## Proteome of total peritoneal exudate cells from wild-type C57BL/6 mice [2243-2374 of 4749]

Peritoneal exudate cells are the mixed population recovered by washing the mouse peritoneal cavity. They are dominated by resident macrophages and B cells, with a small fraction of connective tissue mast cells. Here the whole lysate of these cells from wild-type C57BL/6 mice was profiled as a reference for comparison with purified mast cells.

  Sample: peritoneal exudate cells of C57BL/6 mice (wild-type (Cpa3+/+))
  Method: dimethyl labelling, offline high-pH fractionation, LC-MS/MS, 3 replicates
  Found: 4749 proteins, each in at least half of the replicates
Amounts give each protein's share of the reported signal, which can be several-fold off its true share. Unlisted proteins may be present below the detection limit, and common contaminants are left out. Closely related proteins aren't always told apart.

{"gene": "Sec11a", "description": "Signal peptidase complex catalytic subunit SEC11A", "amount (ppm)": 26}
{"gene": "Cep250", "description": "Centrosome-associated protein CEP250", "amount (ppm)": 26}
{"gene": "Sirt2", "description": "NAD-dependent protein deacetylase sirtuin-2", "amount (ppm)": 26}
{"gene": "Dguok", "description": "Deoxyguanosine kinase, mitochondrial", "amount (ppm)": 26}
{"gene": "Kpna1", "description": "Importin subunit alpha-5", "amount (ppm)": 26}
{"gene": "Pgap1", "description": "GPI inositol-deacylase", "amount (ppm)": 26}
{"gene": "Hexim1", "description": "Protein HEXIM1", "amount (ppm)": 26}
{"gene": "Lamtor2", "description": "Ragulator complex protein LAMTOR2", "amount (ppm)": 26}
{"gene": "Larp7", "description": "La-related protein 7", "amount (ppm)": 26}
{"gene": "Fgr", "description": "Tyrosine-protein kinase Fgr", "amount (ppm)": 26}
{"gene": "Pqbp1", "description": "Polyglutamine-binding protein 1", "amount (ppm)": 25}
{"gene": "Nmi", "description": "N-myc-interactor", "amount (ppm)": 25}
{"gene": "Trim34a", "description": "E3 ubiquitin-protein ligase TRIM34A", "amount (ppm)": 25}
{"gene": "Tbcd", "description": "Tubulin-specific chaperone D", "amount (ppm)": 25}
{"gene": "Hnrnpll", "description": "Heterogeneous nuclear ribonucleoprotein L-like", "amount (ppm)": 25}
{"gene": "Itgb7", "description": "Integrin beta-7", "amount (ppm)": 25}
{"gene": "Pnpt1", "description": "Polyribonucleotide nucleotidyltransferase 1, mitochondrial", "amount (ppm)": 25}
{"gene": "Nt5c2", "description": "Cytosolic purine 5'-nucleotidase", "amount (ppm)": 25}
{"gene": "Sf3b5", "description": "Splicing factor 3B subunit 5", "amount (ppm)": 25}
{"gene": "Mpeg1", "description": "Macrophage-expressed gene 1 protein", "amount (ppm)": 25}
{"gene": "Os9", "description": "Protein OS-9", "amount (ppm)": 25}
{"gene": "Ccz1", "description": "Vacuolar fusion protein CCZ1 homolog", "amount (ppm)": 25}
{"gene": "Man1a1", "description": "Mannosyl-oligosaccharide 1,2-alpha-mannosidase IA", "amount (ppm)": 25}
{"gene": "Stx4", "description": "Syntaxin-4", "amount (ppm)": 25}
{"gene": "Ceacam1", "description": "Cell adhesion molecule CEACAM1", "amount (ppm)": 25}
{"gene": "Nfasc", "description": "Neurofascin", "amount (ppm)": 25}
{"gene": "Hspa2", "description": "Heat shock-related 70 kDa protein 2", "amount (ppm)": 25}
{"gene": "Fam136a", "description": "Protein FAM136A", "amount (ppm)": 25}
{"gene": "Tbc1d13", "description": "TBC1 domain family member 13", "amount (ppm)": 25}
{"gene": "Vta1", "description": "Vacuolar protein sorting-associated protein VTA1 homolog", "amount (ppm)": 25}
{"gene": "Hagh", "description": "Hydroxyacylglutathione hydrolase, mitochondrial", "amount (ppm)": 25}
{"gene": "Bag1", "description": "BAG family molecular chaperone regulator 1", "amount (ppm)": 25}
{"gene": "Tmem33", "description": "Transmembrane protein 33", "amount (ppm)": 25}
{"gene": "Dnajb6", "description": "DnaJ homolog subfamily B member 6", "amount (ppm)": 25}
{"gene": "Vrk3", "description": "Serine/threonine-protein kinase VRK3", "amount (ppm)": 25}
{"gene": "Ap3s1", "description": "AP-3 complex subunit sigma-1", "amount (ppm)": 25}
{"gene": "Polr2e", "description": "DNA-directed RNA polymerases I, II, and III subunit RPABC1", "amount (ppm)": 25}
{"gene": "Utp20", "description": "Small subunit processome component 20 homolog", "amount (ppm)": 25}
{"gene": "Hnrnph2", "description": "Heterogeneous nuclear ribonucleoprotein H2", "amount (ppm)": 25}
{"gene": "Drg2", "description": "Developmentally-regulated GTP-binding protein 2", "amount (ppm)": 25}
{"gene": "Rsf1", "description": "Remodeling and spacing factor 1", "amount (ppm)": 25}
{"gene": "Cxcl13", "description": "C-X-C motif chemokine 13", "amount (ppm)": 24}
{"gene": "Becn1", "description": "Beclin-1", "amount (ppm)": 24}
{"gene": "Nemf", "description": "Ribosome quality control complex subunit NEMF", "amount (ppm)": 24}
{"gene": "Spg21", "description": "Maspardin", "amount (ppm)": 24}
{"gene": "Txndc12", "description": "Thioredoxin domain-containing protein 12", "amount (ppm)": 24}
{"gene": "Ndufab1", "description": "Acyl carrier protein, mitochondrial", "amount (ppm)": 24}
{"gene": "Exoc1", "description": "Exocyst complex component 1", "amount (ppm)": 24}
{"gene": "Abr", "description": "Active breakpoint cluster region-related protein", "amount (ppm)": 24}
{"gene": "Kdsr", "description": "3-ketodihydrosphingosine reductase", "amount (ppm)": 24}
{"gene": "Sp1", "description": "Transcription factor Sp1", "amount (ppm)": 24}
{"gene": "Xrcc5", "description": "X-ray repair cross-complementing protein 5", "amount (ppm)": 24}
{"gene": "Pabpn1", "description": "Polyadenylate-binding protein 2", "amount (ppm)": 24}
{"gene": "Isy1", "description": "Pre-mRNA-splicing factor ISY1 homolog", "amount (ppm)": 24}
{"gene": "Mavs", "description": "Mitochondrial antiviral-signaling protein", "amount (ppm)": 24}
{"gene": "Fip1l1", "description": "Pre-mRNA 3'-end-processing factor FIP1", "amount (ppm)": 24}
{"gene": "Rida", "description": "2-iminobutanoate/2-iminopropanoate deaminase", "amount (ppm)": 24}
{"gene": "Nup107", "description": "Nuclear pore complex protein Nup107", "amount (ppm)": 24}
{"gene": "Strn4", "description": "Striatin-4", "amount (ppm)": 24}
{"gene": "Gtpbp1", "description": "GTP-binding protein 1", "amount (ppm)": 24}
{"gene": "Ptpn7", "description": "Tyrosine-protein phosphatase non-receptor type 7", "amount (ppm)": 24}
{"gene": "Gbf1", "description": "Golgi-specific brefeldin A-resistance guanine nucleotide exchange factor 1", "amount (ppm)": 24}
{"gene": "Smarcb1", "description": "SWI/SNF-related matrix-associated actin-dependent regulator of chromatin subfamily B member 1", "amount (ppm)": 24}
{"gene": "Emc1", "description": "ER membrane protein complex subunit 1", "amount (ppm)": 24}
{"gene": "Usp24", "description": "Ubiquitin carboxyl-terminal hydrolase 24", "amount (ppm)": 24}
{"gene": "Morc3", "description": "MORC family CW-type zinc finger protein 3", "amount (ppm)": 24}
{"gene": "Lims1", "description": "LIM and senescent cell antigen-like-containing domain protein 1", "amount (ppm)": 24}
{"gene": "Nek9", "description": "Serine/threonine-protein kinase Nek9", "amount (ppm)": 24}
{"gene": "Serpina1e", "description": "Alpha-1-antitrypsin 1-5", "amount (ppm)": 24}
{"gene": "Ggh", "description": "Gamma-glutamyl hydrolase", "amount (ppm)": 23}
{"gene": "Uqcr10", "description": "Cytochrome b-c1 complex subunit 9", "amount (ppm)": 23}
{"gene": "Mpst", "description": "3-mercaptopyruvate sulfurtransferase", "amount (ppm)": 23}
{"gene": "Dip2b", "description": "Disco-interacting protein 2 homolog B", "amount (ppm)": 23}
{"gene": "Cmtm7", "description": "CKLF-like MARVEL transmembrane domain-containing protein 7", "amount (ppm)": 23}
{"gene": "Oxsm", "description": "3-oxoacyl-[acyl-carrier-protein] synthase, mitochondrial", "amount (ppm)": 23}
{"gene": "Lbh", "description": "Protein LBH", "amount (ppm)": 23}
{"gene": "Sptlc2", "description": "Serine palmitoyltransferase 2", "amount (ppm)": 23}
{"gene": "Slc16a1", "description": "Monocarboxylate transporter 1", "amount (ppm)": 23}
{"gene": "Micu2", "description": "Calcium uptake protein 2, mitochondrial", "amount (ppm)": 23}
{"gene": "Pum3", "description": "Pumilio homolog 3", "amount (ppm)": 23}
{"gene": "Ubqln2", "description": "Ubiquilin-2", "amount (ppm)": 23}
{"gene": "Tes", "description": "Testin", "amount (ppm)": 23}
{"gene": "Commd4", "description": "COMM domain-containing protein 4", "amount (ppm)": 23}
{"gene": "Nup37", "description": "Nucleoporin Nup37", "amount (ppm)": 23}
{"gene": "Apobec3", "description": "DNA dC->dU-editing enzyme APOBEC-3", "amount (ppm)": 23}
{"gene": "Ndufb9", "description": "NADH dehydrogenase [ubiquinone] 1 beta subcomplex subunit 9", "amount (ppm)": 23}
{"gene": "Bak1", "description": "Bcl-2 homologous antagonist/killer", "amount (ppm)": 23}
{"gene": "Mix23", "description": "Protein MIX23", "amount (ppm)": 23}
{"gene": "Gpm6a", "description": "Neuronal membrane glycoprotein M6-a", "amount (ppm)": 23}
{"gene": "Papss2", "description": "Bifunctional 3'-phosphoadenosine 5'-phosphosulfate synthase 2", "amount (ppm)": 23}
{"gene": "Senp7", "description": "Sentrin-specific protease 7", "amount (ppm)": 23}
{"gene": "Nras", "description": "GTPase NRas", "amount (ppm)": 23}
{"gene": "Wwp2", "description": "NEDD4-like E3 ubiquitin-protein ligase WWP2", "amount (ppm)": 23}
{"gene": "Stk26", "description": "Serine/threonine-protein kinase 26", "amount (ppm)": 23}
{"gene": "Timm10", "description": "Mitochondrial import inner membrane translocase subunit Tim10", "amount (ppm)": 23}
{"gene": "Cyth1", "description": "Cytohesin-1", "amount (ppm)": 23}
{"gene": "Cpsf3", "description": "Cleavage and polyadenylation specificity factor subunit 3", "amount (ppm)": 22}
{"gene": "Polr2c", "description": "DNA-directed RNA polymerase II subunit RPB3", "amount (ppm)": 22}
{"gene": "Ncor1", "description": "Nuclear receptor corepressor 1", "amount (ppm)": 22}
{"gene": "Vps8", "description": "Vacuolar protein sorting-associated protein 8 homolog", "amount (ppm)": 22}
{"gene": "Hsdl1", "description": "Inactive hydroxysteroid dehydrogenase-like protein 1", "amount (ppm)": 22}
{"gene": "Ttll12", "description": "Tubulin--tyrosine ligase-like protein 12", "amount (ppm)": 22}
{"gene": "Xab2", "description": "Pre-mRNA-splicing factor SYF1", "amount (ppm)": 22}
{"gene": "Prkd2", "description": "Serine/threonine-protein kinase D2", "amount (ppm)": 22}
{"gene": "Smu1", "description": "WD40 repeat-containing protein SMU1", "amount (ppm)": 22}
{"gene": "Bnip1", "description": "Vesicle transport protein SEC20", "amount (ppm)": 22}
{"gene": "Rab4b", "description": "Ras-related protein Rab-4B", "amount (ppm)": 22}
{"gene": "Col1a2", "description": "Collagen alpha-2(I) chain", "amount (ppm)": 22}
{"gene": "Peak1", "description": "Inactive tyrosine-protein kinase PEAK1", "amount (ppm)": 22}
{"gene": "Vsir", "description": "V-type immunoglobulin domain-containing suppressor of T-cell activation", "amount (ppm)": 22}
{"gene": "Fdxr", "description": "NADPH:adrenodoxin oxidoreductase, mitochondrial", "amount (ppm)": 22}
{"gene": "Bag6", "description": "Large proline-rich protein BAG6", "amount (ppm)": 22}
{"gene": "Aup1", "description": "Lipid droplet-regulating VLDL assembly factor AUP1", "amount (ppm)": 22}
{"gene": "Gm14391", "description": "Predicted gene 14391", "amount (ppm)": 22}
{"gene": "Syap1", "description": "Synapse-associated protein 1", "amount (ppm)": 22}
{"gene": "Trim12c", "description": "Tripartite motif-containing 12C", "amount (ppm)": 22}
{"gene": "Gngt2", "description": "Guanine nucleotide-binding protein G(I)/G(S)/G(O) subunit gamma-T2", "amount (ppm)": 22}
{"gene": "Max", "description": "Protein max", "amount (ppm)": 22}
{"gene": "Ftsj3", "description": "pre-rRNA 2'-O-ribose RNA methyltransferase FTSJ3", "amount (ppm)": 22}
{"gene": "Parn", "description": "Poly(A)-specific ribonuclease PARN", "amount (ppm)": 22}
{"gene": "Ndufa12", "description": "NADH dehydrogenase [ubiquinone] 1 alpha subcomplex subunit 12", "amount (ppm)": 22}
{"gene": "Sec63", "description": "Translocation protein SEC63 homolog", "amount (ppm)": 22}
{"gene": "Mmut", "description": "Methylmalonyl-CoA mutase, mitochondrial", "amount (ppm)": 22}
{"gene": "Q6PIU9", "description": "Uncharacterized protein FLJ45252 homolog", "amount (ppm)": 22}
{"gene": "Acox3", "description": "Peroxisomal acyl-coenzyme A oxidase 3", "amount (ppm)": 22}
{"gene": "Synj2bp", "description": "Synaptojanin-2-binding protein", "amount (ppm)": 22}
{"gene": "Ogt", "description": "UDP-N-acetylglucosamine--peptide N-acetylglucosaminyltransferase 110 kDa subunit", "amount (ppm)": 22}
{"gene": "Rps19bp1", "description": "Active regulator of SIRT1", "amount (ppm)": 22}
{"gene": "Hnrnph3", "description": "Heterogeneous nuclear ribonucleoprotein H3", "amount (ppm)": 22}
{"gene": "Grk6", "description": "G protein-coupled receptor kinase 6", "amount (ppm)": 22}
{"gene": "Derpc", "description": "Decreased expression in renal and prostate cancer protein", "amount (ppm)": 22}
{"gene": "Ppp4r1", "description": "Serine/threonine-protein phosphatase 4 regulatory subunit 1", "amount (ppm)": 22}